## alcamb (Activated leukocyte cell adhesion molecule b), Danio rerio

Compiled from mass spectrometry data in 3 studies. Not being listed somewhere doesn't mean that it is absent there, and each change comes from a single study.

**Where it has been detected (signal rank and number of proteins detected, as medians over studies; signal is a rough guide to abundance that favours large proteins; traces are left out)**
- larval trunk — #1500 of 5700 (1 study)
- testis — #670 of 1100 (1 study)
- sperm — #2800 of 4700 (1 study)